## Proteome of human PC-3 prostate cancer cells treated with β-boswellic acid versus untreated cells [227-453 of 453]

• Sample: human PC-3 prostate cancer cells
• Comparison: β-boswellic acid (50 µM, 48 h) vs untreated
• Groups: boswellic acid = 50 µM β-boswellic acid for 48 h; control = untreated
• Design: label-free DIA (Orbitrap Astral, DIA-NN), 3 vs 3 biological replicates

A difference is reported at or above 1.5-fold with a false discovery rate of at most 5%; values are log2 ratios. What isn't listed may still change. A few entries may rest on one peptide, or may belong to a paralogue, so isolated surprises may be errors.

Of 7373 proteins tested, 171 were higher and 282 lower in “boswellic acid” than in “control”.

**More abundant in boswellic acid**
• PXK, PX domain-containing protein kinase-like protein — +0.7, q=0.0009
• SIPA1L1/SIPA1L3/SIPA1L2, Signal-induced proliferation-associated 1-like protein 1 — +0.7, q=0.0003
• SH3BGRL2, SH3 domain-binding glutamic acid-rich-like protein 2 — +0.7, q=0.004
• IL13RA2, Interleukin-13 receptor subunit alpha-2 — +0.7, q=0.003
• ITGA3, Integrin alpha-3 — +0.7, q=0.0003
• SEPHS2, Selenide, water dikinase 2 — +0.7, q=0.004
• SEC62, Translocation protein SEC62 — +0.7, q=0.0006
• ACAD11, Acyl-CoA dehydrogenase family member 11 — +0.7, q=0.03
• GPT2, Alanine aminotransferase 2 — +0.7, q=0.0003
• GSPT2, Eukaryotic peptide chain release factor GTP-binding subunit ERF3B — +0.7, q=0.0002
• EIF4EBP1, Eukaryotic translation initiation factor 4E-binding protein 1 — +0.7, q=0.002
• MAST2, Microtubule-associated serine/threonine-protein kinase 2 — +0.7, q=0.05
• ATXN1, Ataxin-1 — +0.7, q=0.01
• TMEM256, Transmembrane protein 256 — +0.7, q=0.009
• GALE, UDP-glucose 4-epimerase — +0.7, q=0.0005
• MED13L, Mediator of RNA polymerase II transcription subunit 13-like — +0.7, q=0.005
• USP25, Ubiquitin carboxyl-terminal hydrolase 25 — +0.7, q=0.02
• PTER, N-acetyltaurine hydrolase — +0.7, q=0.002
• SARS1, Serine--tRNA ligase, cytoplasmic — +0.6, q=0.001
• COMTD1, Catechol O-methyltransferase domain-containing protein 1 — +0.6, q=0.01
• ITGB4, Integrin beta-4 — +0.6, q=0.0009
• HPSE, Heparanase — +0.6, q=0.04
• LGALS3, Galectin — +0.6, q=0.0007
• MAP1LC3B/MAP1LC3A/MAP1LC3B2, Microtubule-associated protein 1 light chain 3 beta — +0.6, q=0.0009
• PLCD3, 1-phosphatidylinositol 4,5-bisphosphate phosphodiesterase delta-3 — +0.6, q=0.005
• AGR2, Anterior gradient protein 2 homolog — +0.6, q=0.0002
• ADAM15, Disintegrin and metalloproteinase domain-containing protein 15 — +0.6, q=0.002
• ABLIM3, Actin-binding LIM protein 3 — +0.6, q=0.003
• PLIN2, Perilipin-2 — +0.6, q=0.005
• TRIOBP, TRIO and F-actin-binding protein — +0.6, q=0.0006
• ABCC3, ATP-binding cassette sub-family C member 3 — +0.6, q=0.01
• RBKS, Ribokinase — +0.6, q=0.02
• SELENOS, Selenoprotein S — +0.6, q=0.002
• NCKAP5L, Nck-associated protein 5-like — +0.6, q=0.04
• SRPRA, Signal recognition particle receptor subunit alpha — +0.6, q=0.0009
• SEC61B, Protein transport protein Sec61 subunit beta — +0.6, q=0.0004
• LAMP2, Lysosome-associated membrane glycoprotein 2 — +0.6, q=0.008
• CALCOCO1, Calcium-binding and coiled-coil domain-containing protein 1 — +0.6, q=0.003
• UPP1, Uridine phosphorylase 1 — +0.6, q=0.01
• CTH, Cystathionine gamma-lyase — +0.6, q=0.007
• AFG1L, AFG1-like ATPase — +0.6, q=0.01
• ALDH3A1, Aldehyde dehydrogenase, dimeric NADP-preferring — +0.6, q=0.02
• ACY1, Aminoacylase-1 — +0.6, q=0.001
• HDDC2, 5'-deoxynucleotidase HDDC2 — +0.6, q=0.008
• THRAP3, THRAP3 protein — +0.6, q=0.05
• SEL1L3, Protein sel-1 homolog 3 — +0.6, q=0.02
• HYOU1, Hypoxia up-regulated protein 1 — +0.6, q=0.0004
• SPRYD7, SPRY domain-containing protein 7 — +0.6, q=0.005
• QSOX1, Sulfhydryl oxidase 1 — +0.6, q=0.002
• SERPINB1, Leukocyte elastase inhibitor — +0.6, q=0.002
• CARS1, Cysteine--tRNA ligase, cytoplasmic — +0.6, q=0.0005
• GRPEL2, GrpE protein homolog 2, mitochondrial — +0.6, q=0.0004
• AKTIP, AKT-interacting protein — +0.6, q=0.04
• SPRYD4, SPRY domain-containing protein 4 — +0.6, q=0.005
• ALG2, Alpha-1,3/1,6-mannosyltransferase ALG2 — +0.6, q=0.0007
• CLMP, CXADR-like membrane protein — +0.6, q=0.03
• B4GALT1, Beta-1,4-galactosyltransferase 1 — +0.6, q=0.01
• ZFP36L1, mRNA decay activator protein ZFP36L1 — +0.6, q=0.01
• UBE2J1, Ubiquitin-conjugating enzyme E2 J1 — +0.6, q=0.01
• TMED7, Transmembrane emp24 domain-containing protein 7 — +0.6, q=0.0008

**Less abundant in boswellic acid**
• JADE2, E3 ubiquitin-protein ligase Jade-2 — -1.0, q=0.04
• TCAF1, TRPM8 channel-associated factor 1 — -1.0, q=0.01
• LIG1, DNA ligase 1 — -1.0, q=0.0007
• ETNK1, Ethanolamine kinase 1 — -1.0, q=0.0005
• FDFT1, Squalene synthase — -1.0, q=5e-05
• CENPS, Centromere protein S — -1.0, q=0.05
• KIF15, Kinesin-like protein KIF15 — -1.0, q=0.006
• COX10, Protoheme IX farnesyltransferase, mitochondrial — -1.0, q=0.04
• NR2F1/NR2F2, COUP transcription factor 1 — -1.0, q=0.008
• PAG1, Phosphoprotein associated with glycosphingolipid-enriched microdomains 1 — -1.0, q=0.04
• POLA1, DNA polymerase alpha catalytic subunit — -1.0, q=0.004
• CHCHD1, Small ribosomal subunit protein mS37 — -1.0, q=0.0005
• SLC6A6, Sodium- and chloride-dependent taurine transporter — -0.9, q=0.004
• RB1, Retinoblastoma-associated protein — -0.9, q=0.007
• NTHL1, Endonuclease III-like protein 1 — -0.9, q=0.02
• CDK4, Cyclin-dependent kinase 4 — -0.9, q=0.0005
• MAGEA3, Melanoma-associated antigen 3 — -0.9, q=0.04
• SSNA1, Microtubule nucleation factor SSNA1 — -0.9, q=0.004
• WLS, Protein wntless homolog — -0.9, q=0.003
• CUEDC2, CUE domain-containing protein 2 — -0.9, q=0.04
• PEG10, Retrotransposon-derived protein PEG10 — -0.9, q=0.0005
• CTDSPL2, CTD small phosphatase-like protein 2 — -0.9, q=0.0007
• SLC29A1, Equilibrative nucleoside transporter 1 — -0.9, q=0.0005
• PRELID1, PRELI domain-containing protein 1, mitochondrial — -0.9, q=0.01
• PISD, Phosphatidylserine decarboxylase proenzyme, mitochondrial — -0.9, q=0.01
• MRPS18C, Small ribosomal subunit protein bS18m — -0.9, q=0.006
• AKT2, RAC-beta serine/threonine-protein kinase — -0.9, q=0.008
• SLC25A46, Mitochondrial outer membrane protein SLC25A46 — -0.9, q=0.01
• PAM, Peptidyl-glycine alpha-amidating monooxygenase — -0.9, q=0.0005
• ZSCAN12/ZNF85/ZNF91/…, Zinc finger and SCAN domain-containing protein 12 — -0.9, q=0.04
• KIF14, Kinesin-like protein KIF14 — -0.9, q=0.0009
• BNIP3, BCL2/adenovirus E1B 19 kDa protein-interacting protein 3 — -0.9, q=0.04
• NDC80, Kinetochore protein NDC80 homolog — -0.9, q=0.006
• COL18A1, Collagen alpha-1(XVIII) chain — -0.9, q=0.02
• ZNF503, Zinc finger protein 503 — -0.9, q=0.0001
• POLD1, DNA polymerase delta catalytic subunit — -0.9, q=0.0002
• CASP2, Caspase-2 — -0.9, q=0.001
• KAT7, Histone acetyltransferase — -0.9, q=0.04
• PRRC2C, Proline rich coiled-coil 2C — -0.9, q=0.02
• NPR3, Atrial natriuretic peptide receptor 3 — -0.9, q=0.05
• PTPRD/PTPRS, Receptor-type tyrosine-protein phosphatase delta — -0.9, q=0.02
• SUFU, Suppressor of fused homolog — -0.9, q=0.03
• SELENOK, Selenoprotein K — -0.9, q=0.0008
• MCM7, DNA replication licensing factor MCM7 — -0.9, q=4e-05
• HOXA13, Homeobox protein Hox-A13 — -0.9, q=0.01
• SMAD3, Mothers against decapentaplegic homolog 3 — -0.9, q=0.01
• TGOLN2, Trans-Golgi network integral membrane protein 2 — -0.9, q=0.001
• MCM2, DNA replication licensing factor MCM2 — -0.8, q=9e-05
• GPR89A/GPR89B, Golgi pH regulator A — -0.8, q=0.01
• NEK7, Serine/threonine-protein kinase Nek7 — -0.8, q=0.05
• MSH6, DNA mismatch repair protein Msh6 — -0.8, q=0.0001
• USP22, Ubiquitin carboxyl-terminal hydrolase 22 — -0.8, q=0.004
• MCM4, DNA replication licensing factor MCM4 — -0.8, q=0.0004
• WRAP53, Telomerase Cajal body protein 1 — -0.8, q=0.008
• MCM6, DNA replication licensing factor MCM6 — -0.8, q=0.0001
• GINS2, DNA replication complex GINS protein PSF2 — -0.8, q=0.003
• NLGN4X/NLGN4Y, Neuroligin-4, X-linked — -0.8, q=0.02
• ERCC6L, DNA excision repair protein ERCC-6-like — -0.8, q=0.0004
• PMF1, Polyamine-modulated factor 1 — -0.8, q=0.01
• VRK3, Serine/threonine-protein kinase VRK3 — -0.8, q=0.02
• RRM1, Ribonucleoside-diphosphate reductase large subunit — -0.8, q=0.0002
• MCM5, DNA replication licensing factor MCM5 — -0.8, q=0.0001
• SUN2, SUN domain-containing protein 2 — -0.8, q=0.0001
• BRAT1, Integrator complex assembly factor BRAT1 — -0.8, q=0.0007
• TMBIM6, Bax inhibitor 1 — -0.8, q=0.04
• DPYD, Dihydropyrimidine dehydrogenase [NADP(+)] — -0.8, q=0.005
• EMC4, ER membrane protein complex subunit 4 — -0.8, q=0.0005
• SMC4, Structural maintenance of chromosomes protein 4 — -0.8, q=0.0003
• POLD3, DNA polymerase delta subunit 3 — -0.8, q=0.004
• DNMT1, DNA (cytosine-5)-methyltransferase 1 — -0.8, q=0.04
• DCBLD2, Discoidin, CUB and LCCL domain-containing protein 2 — -0.8, q=0.005
• NRGN, Neurogranin — -0.8, q=0.005
• POLE3, DNA polymerase epsilon subunit 3 — -0.8, q=0.0002
• KDM2A, Lysine-specific demethylase 2A — -0.8, q=0.005
• PLOD1, Procollagen-lysine,2-oxoglutarate 5-dioxygenase 1 — -0.7, q=0.0001
• MT-ND5, NADH-ubiquinone oxidoreductase chain 5 — -0.7, q=0.005
• SSBP3, Single-stranded DNA-binding protein 3 — -0.7, q=0.04
• TMEM164, Transmembrane protein 164 — -0.7, q=0.02
• MCM3, DNA replication licensing factor MCM3 — -0.7, q=0.0002
• THAP12, 52 kDa repressor of the inhibitor of the protein kinase — -0.7, q=0.02
• PPARG, Peroxisome proliferator-activated receptor gamma — -0.7, q=0.04
• PTPRK, Receptor-type tyrosine-protein phosphatase kappa — -0.7, q=0.01
• BEND3, BEN domain-containing protein 3 — -0.7, q=0.04
• OAS3, 2'-5'-oligoadenylate synthase 3 — -0.7, q=0.002
• NUDT1, Oxidized purine nucleoside triphosphate hydrolase — -0.7, q=0.009
• MTFMT, Methionyl-tRNA formyltransferase, mitochondrial — -0.7, q=0.04
• ZBTB11, Zinc finger and BTB domain-containing protein 11 — -0.7, q=0.01
• ANTXR1, Anthrax toxin receptor 1 — -0.7, q=0.01
• CSRP2, Cysteine and glycine-rich protein 2 — -0.7, q=0.001
• BCOR, BCL-6 corepressor — -0.7, q=0.02
• FAM241B, Protein FAM241B — -0.7, q=0.01
• LAMB3, Laminin subunit beta-3 — -0.7, q=0.01
• TIMELESS, Protein timeless homolog — -0.7, q=0.03
• COL6A1, Collagen alpha-1(VI) chain — -0.7, q=0.0005
• PROCR, Endothelial protein C receptor — -0.7, q=0.01
• CGREF1, Cell growth regulator with EF hand domain protein 1 — -0.7, q=0.007
• EMC3, ER membrane protein complex subunit 3 — -0.7, q=0.007
• POLD2, DNA polymerase delta subunit 2 — -0.7, q=0.002
• HLTF, Helicase-like transcription factor — -0.7, q=0.0002
• DNAJC3, DnaJ homolog subfamily C member 3 — -0.7, q=0.002
• KEAP1, Kelch-like ECH-associated protein 1 — -0.7, q=0.004
• MPV17L2, Mpv17-like protein 2 — -0.7, q=0.001
• MZT2B/MZT2A, Mitotic-spindle organizing protein 2B — -0.7, q=0.04
• NCOR2, Nuclear receptor corepressor 2 — -0.7, q=0.001
• REEP3, Receptor expression-enhancing protein 3 — -0.7, q=0.01
• NCAPD2, Condensin complex subunit 1 — -0.7, q=0.0004
• RIF1, Telomere-associated protein RIF1 — -0.7, q=0.0006
• RFC1, Replication factor C subunit 1 — -0.7, q=0.003
• PON2, Paraoxonase — -0.7, q=0.01
• SCD5, Stearoyl-CoA desaturase 5 — -0.7, q=0.02
• YIF1B, Protein YIF1B — -0.7, q=0.002
• EMC1, ER membrane protein complex subunit 1 — -0.7, q=0.0002
• MUC13, Mucin-13 — -0.7, q=0.01
• NSL1, Kinetochore-associated protein NSL1 homolog — -0.7, q=0.0009
• CLUH, Clustered mitochondria protein homolog — -0.7, q=0.003
• MRFAP1, MORF4 family-associated protein 1 — -0.7, q=0.02
• C9orf40, Uncharacterized protein C9orf40 — -0.7, q=0.01
• LDB1, LIM domain-binding protein 1 — -0.7, q=0.02
• RFC4, Replication factor C subunit 4 — -0.7, q=0.0004
• COX19, Cytochrome c oxidase assembly protein COX19 — -0.7, q=0.03
• DUT, Deoxyuridine 5'-triphosphate nucleotidohydrolase, mitochondrial — -0.7, q=0.0005
• UCK2/UCK1, Uridine-cytidine kinase 2 — -0.7, q=0.0005
• LIX1L, LIX1-like protein — -0.7, q=0.01
• DOCK1, Dedicator of cytokinesis protein 1 — -0.7, q=0.03
• ZGPAT, Zinc finger CCCH-type with G patch domain-containing protein — -0.7, q=0.01
• ATF7IP, Activating transcription factor 7-interacting protein 1 — -0.7, q=0.03
• HOXB13, Homeobox protein Hox-B13 — -0.6, q=0.02
• CCDC134, Coiled-coil domain-containing protein 134 — -0.6, q=0.04
• STEAP3, Metalloreductase STEAP3 — -0.6, q=0.005
• DPY19L1, Dpy-19 like C-mannosyltransferase 1 — -0.6, q=0.02
• SNTB2, Beta-2-syntrophin — -0.6, q=0.001
• RABAC1, Prenylated Rab acceptor protein 1 — -0.6, q=0.03
• SDHAF2, Succinate dehydrogenase assembly factor 2, mitochondrial — -0.6, q=0.02
• UEVLD, Ubiquitin-conjugating enzyme E2 variant 3 — -0.6, q=0.02
• PAIP2, Polyadenylate-binding protein-interacting protein 2 — -0.6, q=0.002
• NT5DC1, 5'-nucleotidase domain-containing protein 1 — -0.6, q=0.003
• STXBP4, Syntaxin-binding protein 4 — -0.6, q=0.02
• MRPS12, Small ribosomal subunit protein uS12m — -0.6, q=0.001
• QSOX2, Sulfhydryl oxidase 2 — -0.6, q=0.01
• MSH2, DNA mismatch repair protein Msh2 — -0.6, q=0.0005
• NEDD1, Protein NEDD1 — -0.6, q=0.04
• PIGK, GPI-anchor transamidase — -0.6, q=0.005
• SCD, Stearoyl-CoA desaturase — -0.6, q=0.02
• MTCL2, Microtubule cross-linking factor 2 — -0.6, q=0.008
• MORF4L1, Mortality factor 4-like protein 1 — -0.6, q=0.002
• RAVER2, Ribonucleoprotein PTB-binding 2 — -0.6, q=0.01
• RFC3, Replication factor C subunit 3 — -0.6, q=0.002
• OTULINL, Inactive ubiquitin thioesterase OTULINL — -0.6, q=0.008
• SAMD1, Sterile alpha motif domain-containing protein 1 — -0.6, q=0.03
• Q7L7W2, Serine/threonine-protein phosphatase 2A 56 kDa regulatory subunit — -0.6, q=0.01
• CHTF18, Chromosome transmission fidelity protein 18 homolog — -0.6, q=0.006
• WFS1, Wolframin — -0.6, q=0.002
• SPATS2L, Spermatogenesis associated serine rich 2 like — -0.6, q=0.002
• DHX38, Pre-mRNA-splicing factor ATP-dependent RNA helicase PRP16 — -0.6, q=0.004
• ZNF706, Zinc finger protein 706 — -0.6, q=0.02
• CDKAL1, Threonylcarbamoyladenosine tRNA methylthiotransferase — -0.6, q=0.02
• MTARC1, Mitochondrial amidoxime-reducing component 1 — -0.6, q=0.04
• PLOD2, Procollagen-lysine,2-oxoglutarate 5-dioxygenase 2 — -0.6, q=0.001
• EMB, Embigin — -0.6, q=0.003
• MCL1, Induced myeloid leukemia cell differentiation protein Mcl-1 — -0.6, q=0.005
• MRPL51, Large ribosomal subunit protein mL51 — -0.6, q=0.04
• EAPP, E2F-associated phosphoprotein — -0.6, q=0.02
• HDAC2, Histone deacetylase 2 — -0.6, q=0.001
• SMC2, Structural maintenance of chromosomes protein 2 — -0.6, q=0.0005
• BPNT2, Golgi-resident adenosine 3',5'-bisphosphate 3'-phosphatase — -0.6, q=0.0009
• NCAPH, Condensin complex subunit 2 — -0.6, q=0.0005
• HSBP1, Heat shock factor-binding protein 1 — -0.6, q=0.004